Caenorhabditis elegans enpl-1 Endoplasmin homolog

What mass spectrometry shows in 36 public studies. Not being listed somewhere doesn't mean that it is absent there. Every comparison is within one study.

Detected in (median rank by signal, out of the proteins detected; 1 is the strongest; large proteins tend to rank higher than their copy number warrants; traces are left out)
* larva	rank 64 of 3300 (1 study)
* young adult	rank 98 of 3000 (4 studies, 52 to 160)
* dauer larva	rank 100 of 3100 (1 study)
* intestine	rank 100 of 2100 (1 study)
* L4 larva	rank 160 of 3800 (2 studies, 130 to 190)
* whole animal	rank 170 of 4300 (5 studies, 94 to 250)
* whole organism	rank 220 of 4100 (6 studies, 180 to 670)
* whole body	rank 250 of 4700 (9 studies, middle half 210 to 290)
* gonad	rank 240 of 2500 (1 study)
* gravid adult	rank 350 of 3400 (1 study)
* embryo	rank 280 of 1900 (1 study)
* whole worm	rank 310 of 1400 (1 study)
* adult worm	rank 380 of 2100 (1 study)
* germline	rank 280 of 720 (1 study)

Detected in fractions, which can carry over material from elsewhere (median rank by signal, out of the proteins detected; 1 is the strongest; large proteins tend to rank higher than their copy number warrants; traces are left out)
* L4 larva, mitochondria	rank 95 of 5900 (1 study)
* whole-animal lysate, soluble fraction	rank 200 of 4000 (1 study)
* whole animal, polysomes	rank 200 of 2900 (1 study)
* whole-animal lysate, insoluble fraction	rank 210 of 2700 (1 study)
* larva, soluble fraction	rank 200 of 790 (1 study)
* whole animal, insoluble fraction	rank 480 of 3900 (1 study)

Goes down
* single whole adult Caenorhabditis elegans worms | adult day 10 vs adult day 1 | 1.6x (n=10)
* single whole adult Caenorhabditis elegans worms | adult day 5 vs adult day 1 | 2.1x (n=11)
* insoluble fraction of lysate from non-synchronized hsp-17 deletion Caenorhabditis elegans heated at 37 °C | added Hsp16.2 vs no added chaperone | 2x (n=4)
* insoluble fraction of lysate from non-synchronized hsp-17 deletion Caenorhabditis elegans heated at 37 °C | added Sip1 vs no added chaperone | 1.9x (n=4)

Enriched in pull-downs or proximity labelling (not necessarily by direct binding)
* immunoprecipitates from wild-type Caenorhabditis elegans at day 5 of adulthood | anti-Lys48-linked polyubiquitin IP vs anti-FLAG control IP | quantified only in K48 polyUb IP (n=3)
* TurboID proximity-labelling pull-downs from adult Caenorhabditis elegans | TurboID::PRG-1 pull-down vs TurboID::PIE-1 3'UTR control | 2.9x (n=3)
* TurboID proximity-labelling pull-downs from adult Caenorhabditis elegans | TurboID::NPP-14 pull-down vs TurboID::PIE-1 3'UTR control | 2.1x (n=3)

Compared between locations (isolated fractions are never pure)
* Caenorhabditis elegans | gonad vs intestine, single-worm tissue | 3.8x lower (n=6)
* Caenorhabditis elegans | gonad vs intestine, tissue pooled from five worms | 3.6x lower (n=4)
* Caenorhabditis elegans | gonad vs intestine | 5x lower (n=3)